**Chaetomium thermophilum Putative GTP binding protein (CTHT_0001700)**

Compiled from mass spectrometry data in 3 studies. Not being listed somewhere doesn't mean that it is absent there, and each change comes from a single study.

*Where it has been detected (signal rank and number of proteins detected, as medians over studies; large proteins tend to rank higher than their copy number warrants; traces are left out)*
mycelium: no. 310 of 3700 (1 study)
cultured cells: no. 370 of 5000 (1 study)

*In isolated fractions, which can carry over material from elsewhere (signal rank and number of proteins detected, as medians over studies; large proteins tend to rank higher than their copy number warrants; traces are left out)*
cultured cells, high-molecular-weight SEC fractions: no. 78 of 3000 (1 study)